== Chlorocebus sabaeus MED27 (Mediator complex subunit 27) ==

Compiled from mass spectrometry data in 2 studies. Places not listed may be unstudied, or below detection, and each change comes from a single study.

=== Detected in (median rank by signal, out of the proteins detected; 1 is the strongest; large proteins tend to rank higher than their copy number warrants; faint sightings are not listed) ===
- Vero E6 cells — #1900 of 4000 (1 study)
- Vero E6 cells (Chlorocebus sabaeus with Severe acute respiratory syndrome coronavirus 2) — #2200 of 4300 (1 study)
- COS-7 cells — #5100 of 7900 (1 study)